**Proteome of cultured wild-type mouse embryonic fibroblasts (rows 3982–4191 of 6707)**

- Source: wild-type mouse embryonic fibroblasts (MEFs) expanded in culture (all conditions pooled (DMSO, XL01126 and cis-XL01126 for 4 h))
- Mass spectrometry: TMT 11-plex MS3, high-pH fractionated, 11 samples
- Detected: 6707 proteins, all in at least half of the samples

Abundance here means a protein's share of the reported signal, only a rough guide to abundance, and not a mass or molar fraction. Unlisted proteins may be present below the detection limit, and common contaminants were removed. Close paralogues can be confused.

- Slc39a6 Zinc transporter ZIP6 [22 ppm]
- Naa20 N-alpha-acetyltransferase 20 [22 ppm]
- Dph6 Diphthine--ammonia ligase [22 ppm]
- Tbc1d5 TBC1 domain family member 5 [22 ppm]
- Inpp5f Phosphatidylinositide phosphatase SAC2 [22 ppm]
- Ppfia2 Liprin-alpha-2 [22 ppm]
- Ark2n Protein ARK2N [22 ppm]
- Rabgap1l Rab GTPase-activating protein 1-like [22 ppm]
- Rgs3 Regulator of G-protein signaling 3 [22 ppm]
- Ttc4 Tetratricopeptide repeat protein 4 [22 ppm]
- Sco2 Protein SCO2 homolog, mitochondrial [22 ppm]
- Gtf2e1 General transcription factor IIE subunit 1 [22 ppm]
- Psmf1 Proteasome inhibitor PI31 subunit [22 ppm]
- Elp5 Elongator complex protein 5 [22 ppm]
- Tmed8 Protein TMED8 [22 ppm]
- Agfg2 Arf-GAP domain and FG repeat-containing protein 2 [22 ppm]
- Sec61g Protein transport protein Sec61 subunit gamma [22 ppm]
- Yrdc Threonylcarbamoyl-AMP synthase [22 ppm]
- Spc25 Kinetochore protein Spc25 [22 ppm]
- Coq9 Ubiquinone biosynthesis protein COQ9, mitochondrial [22 ppm]
- Gtf3c1 General transcription factor 3C polypeptide 1 [22 ppm]
- Ppp1cc Serine/threonine-protein phosphatase PP1-gamma catalytic subunit [22 ppm]
- Rps27 Small ribosomal subunit protein eS27 [22 ppm]
- Rptor Regulatory-associated protein of mTOR [22 ppm]
- Rab33b Ras-related protein Rab-33B [22 ppm]
- Dnaaf10 Dynein axonemal assembly factor 10 [22 ppm]
- Lgals3 Galectin-3 [22 ppm]
- Hmmr Hyaluronan mediated motility receptor [22 ppm]
- Pstpip1 Proline-serine-threonine phosphatase-interacting protein 1 [22 ppm]
- Mpdu1 Mannose-P-dolichol utilization defect 1 protein [21 ppm]
- Sap30bp SAP30-binding protein [21 ppm]
- Gkap1 G kinase-anchoring protein 1 [21 ppm]
- Serpine2 Glia-derived nexin [21 ppm]
- Prorsd1 Prolyl-tRNA synthetase associated domain-containing protein 1 [21 ppm]
- Mrpl30 Large ribosomal subunit protein uL30m [21 ppm]
- Tll1 Tolloid-like protein 1 [21 ppm]
- Nudcd2 NudC domain-containing protein 2 [21 ppm]
- Tango6 Transport and Golgi organization protein 6 homolog [21 ppm]
- Med22 Mediator of RNA polymerase II transcription subunit 22 [21 ppm]
- Kti12 Protein KTI12 homolog [21 ppm]
- Braf Serine/threonine-protein kinase B-raf [21 ppm]
- Zmym2 Zinc finger MYM-type protein 2 [21 ppm]
- Snx8 Sorting nexin-8 [21 ppm]
- Ndufb6 NADH dehydrogenase [ubiquinone] 1 beta subcomplex subunit 6 [21 ppm]
- Mif4gd MIF4G domain-containing protein [21 ppm]
- Tmem209 Transmembrane protein 209 [21 ppm]
- Brat1 Integrator complex assembly factor BRAT1 [21 ppm]
- Wrnip1 ATPase WRNIP1 [21 ppm]
- Saraf Store-operated calcium entry-associated regulatory factor [21 ppm]
- Cic Protein capicua homolog [21 ppm]
- Ankzf1 tRNA endonuclease ANKZF1 [21 ppm]
- Utp18 U3 small nucleolar RNA-associated protein 18 homolog [21 ppm]
- Baiap2l1 BAR/IMD domain-containing adapter protein 2-like 1 [21 ppm]
- Cdc42ep3 Cdc42 effector protein 3 [21 ppm]
- Bckdha 2-oxoisovalerate dehydrogenase subunit alpha, mitochondrial [21 ppm]
- Ndrg3 Protein NDRG3 [21 ppm]
- Vezt Vezatin [21 ppm]
- Prkab1 5'-AMP-activated protein kinase subunit beta-1 [21 ppm]
- Vti1b Vesicle transport through interaction with t-SNAREs homolog 1B [21 ppm]
- Tram2 Translocating chain-associated membrane protein 2 [21 ppm]
- Lpgat1 Acyl-CoA:lysophosphatidylglycerol acyltransferase 1 [21 ppm]
- Snx15 Sorting nexin-15 [21 ppm]
- Mlycd Malonyl-CoA decarboxylase, mitochondrial [21 ppm]
- Mrpl38 Large ribosomal subunit protein mL38 [21 ppm]
- Irf2bp2 Interferon regulatory factor 2-binding protein 2 [21 ppm]
- Kifap3 Kinesin-associated protein 3 [21 ppm]
- Gtf2h4 General transcription factor IIH subunit 4 [21 ppm]
- Dis3l2 DIS3-like exonuclease 2 [21 ppm]
- Galnt10 Polypeptide N-acetylgalactosaminyltransferase 10 [21 ppm]
- Haus1 HAUS augmin-like complex subunit 1 [21 ppm]
- Mrpl10 Large ribosomal subunit protein uL10m [21 ppm]
- Ppp1r14b Protein phosphatase 1 regulatory subunit 14B [21 ppm]
- Ppil2 RING-type E3 ubiquitin-protein ligase PPIL2 [21 ppm]
- Ndufaf4 NADH dehydrogenase [ubiquinone] 1 alpha subcomplex assembly factor 4 [21 ppm]
- Cant1 Soluble calcium-activated nucleotidase 1 [21 ppm]
- Cetn2 Centrin-2 [21 ppm]
- Slu7 Pre-mRNA-splicing factor SLU7 [21 ppm]
- Agap1 Arf-GAP with GTPase, ANK repeat and PH domain-containing protein 1 [21 ppm]
- Ccdc91 Coiled-coil domain-containing protein 91 [21 ppm]
- Lypla1 Acyl-protein thioesterase 1 [21 ppm]
- Ankrd13a Ankyrin repeat domain-containing protein 13A [21 ppm]
- Qtrt2 Queuine tRNA-ribosyltransferase accessory subunit 2 [21 ppm]
- Fnbp1l Formin-binding protein 1-like [21 ppm]
- Pdcd2 Programmed cell death protein 2 [21 ppm]
- Tmem63a Mechanosensitive cation channel TMEM63A [21 ppm]
- Fn3krp Ketosamine-3-kinase [21 ppm]
- Rbm8a RNA-binding protein 8A [21 ppm]
- Micall1 MICAL-like protein 1 [21 ppm]
- Dgkh Diacylglycerol kinase eta [21 ppm]
- Ap1g2 AP-1 complex subunit gamma-like 2 [21 ppm]
- Nelfa Negative elongation factor A [21 ppm]
- Ash2l Set1/Ash2 histone methyltransferase complex subunit ASH2 [21 ppm]
- Nol12 Nucleolar protein 12 [21 ppm]
- Slain2 SLAIN motif-containing protein 2 [21 ppm]
- Otulin Ubiquitin thioesterase otulin [21 ppm]
- Mrpl40 Large ribosomal subunit protein mL40 [21 ppm]
- Adprs ADP-ribosylhydrolase ARH3 [21 ppm]
- Apoo MICOS complex subunit Mic26 [21 ppm]
- Suox Sulfite oxidase, mitochondrial [21 ppm]
- Tdrd3 Tudor domain-containing protein 3 [21 ppm]
- Trmt2a tRNA (uracil-5-)-methyltransferase homolog A [21 ppm]
- Nudt19 Acyl-coenzyme A diphosphatase NUDT19 [21 ppm]
- Abcc5 ATP-binding cassette sub-family C member 5 [21 ppm]
- Iqsec1 IQ motif and SEC7 domain-containing protein 1 [21 ppm]
- Stxbp2 Syntaxin-binding protein 2 [21 ppm]
- Mtfr1l Mitochondrial fission regulator 1-like [21 ppm]
- Ccdc137 Coiled-coil domain-containing protein 137 [21 ppm]
- Kyat3 Kynurenine--oxoglutarate transaminase 3 [21 ppm]
- Phc2 Polyhomeotic-like protein 2 [21 ppm]
- Mras Ras-related protein M-Ras [20 ppm]
- Gnpat Dihydroxyacetone phosphate acyltransferase [20 ppm]
- Bak1 Bcl-2 homologous antagonist/killer [20 ppm]
- Med16 Mediator of RNA polymerase II transcription subunit 16 [20 ppm]
- Timm17a Mitochondrial import inner membrane translocase subunit Tim17-A [20 ppm]
- Ltbp3 Latent-transforming growth factor beta-binding protein 3 [20 ppm]
- Carnmt1 Carnosine N-methyltransferase [20 ppm]
- Stk25 Serine/threonine-protein kinase 25 [20 ppm]
- Ablim1 Actin-binding LIM protein 1 [20 ppm]
- Gdap2 Ganglioside-induced differentiation-associated protein 2 [20 ppm]
- Aasdhppt L-aminoadipate-semialdehyde dehydrogenase-phosphopantetheinyl transferase [20 ppm]
- Pitpnm1 Membrane-associated phosphatidylinositol transfer protein 1 [20 ppm]
- Osmr Oncostatin-M-specific receptor subunit beta [20 ppm]
- Tppp3 Tubulin polymerization-promoting protein family member 3 [20 ppm]
- Pus1 Pseudouridylate synthase 1 homolog [20 ppm]
- Haus5 HAUS augmin-like complex subunit 5 [20 ppm]
- Sf3a2 Splicing factor 3A subunit 2 [20 ppm]
- Dhx8 ATP-dependent RNA helicase DHX8 [20 ppm]
- Smpd2 Sphingomyelin phosphodiesterase 2 [20 ppm]
- Mrpl47 Large ribosomal subunit protein uL29m [20 ppm]
- Slc25a46 Mitochondrial outer membrane protein SLC25A46 [20 ppm]
- Pacsin3 Protein kinase C and casein kinase II substrate protein 3 [20 ppm]
- Snta1 Alpha-1-syntrophin [20 ppm]
- Arsk Arylsulfatase K [20 ppm]
- Coq6 Ubiquinone biosynthesis monooxygenase COQ6, mitochondrial [20 ppm]
- Rhot2 Mitochondrial Rho GTPase 2 [20 ppm]
- Dpy19l4 Probable C-mannosyltransferase DPY19L4 [20 ppm]
- Gle1 mRNA export factor GLE1 [20 ppm]
- Ift22 Intraflagellar transport protein 22 homolog [20 ppm]
- Cxcl12 Stromal cell-derived factor 1 [20 ppm]
- Polr2g DNA-directed RNA polymerase II subunit RPB7 [20 ppm]
- Ppp2r5b Serine/threonine-protein phosphatase 2A 56 kDa regulatory subunit beta isoform [20 ppm]
- Ints12 Integrator complex subunit 12 [20 ppm]
- Ears2 Nondiscriminating glutamyl-tRNA synthetase EARS2, mitochondrial [20 ppm]
- Acbd6 Acyl-CoA-binding domain-containing protein 6 [20 ppm]
- Stn1 CST complex subunit STN1 [20 ppm]
- Dhps Deoxyhypusine synthase [20 ppm]
- Cdk6 Cyclin-dependent kinase 6 [20 ppm]
- Ccdc127 Coiled-coil domain-containing protein 127 [20 ppm]
- Zdhhc5 Palmitoyltransferase ZDHHC5 [20 ppm]
- Nelfb Negative elongation factor B [20 ppm]
- Ak4 Adenylate kinase 4, mitochondrial [20 ppm]
- Armh3 Armadillo-like helical domain-containing protein 3 [20 ppm]
- Kirrel1 Kin of IRRE-like protein 1 [20 ppm]
- Tom1l1 TOM1-like protein 1 [20 ppm]
- Cfap418 Cilia- and flagella-associated protein 418 [20 ppm]
- Ndufs5 NADH dehydrogenase [ubiquinone] iron-sulfur protein 5 [20 ppm]
- Rab13 Ras-related protein Rab-13 [20 ppm]
- Fut11 GDP-fucose protein O-fucosyltransferase 4 [20 ppm]
- Nit1 Deaminated glutathione amidase [20 ppm]
- Trappc9 Trafficking protein particle complex subunit 9 [20 ppm]
- Cdk5rap2 CDK5 regulatory subunit-associated protein 2 [20 ppm]
- Riox1 Ribosomal oxygenase 1 [20 ppm]
- Atp11a Phospholipid-transporting ATPase IH [20 ppm]
- Pde4a 3',5'-cyclic-AMP phosphodiesterase 4A [20 ppm]
- Coro7 Coronin-7 [20 ppm]
- Kdelr3/Kdelr2 ER lumen protein-retaining receptor 3 [20 ppm]
- Cdkal1 Threonylcarbamoyladenosine tRNA methylthiotransferase [20 ppm]
- Epb41l5 Band 4.1-like protein 5 [20 ppm]
- Casp12 Caspase-12 [20 ppm]
- Wdr74 WD repeat-containing protein 74 [20 ppm]
- Mcoln1 Mucolipin-1 [20 ppm]
- Lyrm4 LYR motif-containing protein 4 [20 ppm]
- Cd248 Endosialin [20 ppm]
- Dnm1 Dynamin-1 [19 ppm]
- Pip4p1 Type 1 phosphatidylinositol 4,5-bisphosphate 4-phosphatase [19 ppm]
- Nfatc4 Nuclear factor of activated T-cells, cytoplasmic 4 [19 ppm]
- Rnf114 E3 ubiquitin-protein ligase RNF114 [19 ppm]
- Polr3b DNA-directed RNA polymerase III subunit RPC2 [19 ppm]
- Mgat1 Alpha-1,3-mannosyl-glycoprotein 2-beta-N-acetylglucosaminyltransferase [19 ppm]
- Tyw1 S-adenosyl-L-methionine-dependent tRNA 4-demethylwyosine synthase TYW1 [19 ppm]
- Txnrd3 Thioredoxin reductase 3 [19 ppm]
- Plaat3 Phospholipase A and acyltransferase 3 [19 ppm]
- Atad2 ATPase family AAA domain-containing protein 2 [19 ppm]
- Cd80 T-lymphocyte activation antigen CD80 [19 ppm]
- Slc39a10 Zinc transporter ZIP10 [19 ppm]
- Plk1 Serine/threonine-protein kinase PLK1 [19 ppm]
- Fam135a Protein FAM135A [19 ppm]
- Q91WD4 UPF0415 protein C7orf25 homolog [19 ppm]
- Strbp Spermatid perinuclear RNA-binding protein [19 ppm]
- Bcl10 B-cell lymphoma/leukemia 10 [19 ppm]
- Rbbp5 Retinoblastoma-binding protein 5 [19 ppm]
- Pi4kb Phosphatidylinositol 4-kinase beta [19 ppm]
- Rmdn2 Regulator of microtubule dynamics protein 2 [19 ppm]
- Fuca2 Plasma alpha-L-fucosidase [19 ppm]
- Isyna1 Inositol-3-phosphate synthase 1 [19 ppm]
- Coa3 Cytochrome c oxidase assembly factor 3 homolog, mitochondrial [19 ppm]
- Trrap Transformation/transcription domain-associated protein [19 ppm]
- Gga3 ADP-ribosylation factor-binding protein GGA3 [19 ppm]
- Pum1 Pumilio homolog 1 [19 ppm]
- Ddx41 Probable ATP-dependent RNA helicase DDX41 [19 ppm]
- Ube2g1 Ubiquitin-conjugating enzyme E2 G1 [19 ppm]
- Cpeb4/Cpeb3 Cytoplasmic polyadenylation element-binding protein 4 [19 ppm]
- Hectd3 E3 ubiquitin-protein ligase HECTD3 [19 ppm]
- Champ1 Chromosome alignment-maintaining phosphoprotein 1 [19 ppm]
- Npm3 Nucleoplasmin-3 [19 ppm]
- Rgs17 Regulator of G-protein signaling 17 [19 ppm]
- Sik3 Serine/threonine-protein kinase SIK3 [19 ppm]
- Slc16a3 Monocarboxylate transporter 4 [19 ppm]
- Akap8l A-kinase anchor protein 8-like [19 ppm]
- Lyplal1 Lysophospholipase-like protein 1 [19 ppm]